MMAB – methylmalonic aciduria (cobalamin deficiency) cblB type in Equus caballus

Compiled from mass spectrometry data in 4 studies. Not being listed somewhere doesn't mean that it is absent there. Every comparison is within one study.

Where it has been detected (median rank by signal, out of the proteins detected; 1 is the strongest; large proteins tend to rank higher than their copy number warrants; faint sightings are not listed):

- left ventricle | rank 960 of 3600 (2 studies, 910 to 1000)
- right ventricle | rank 1100 of 4600 (1 study)
- right atrium | rank 1100 of 3900 (2 studies, 1000 to 1200)
- left atrium | rank 1000 of 3100 (3 studies, 990 to 1600)
- superficial digital flexor tendon | rank 2200 of 4600 (1 study)
- common digital extensor tendon | rank 2300 of 3800 (1 study)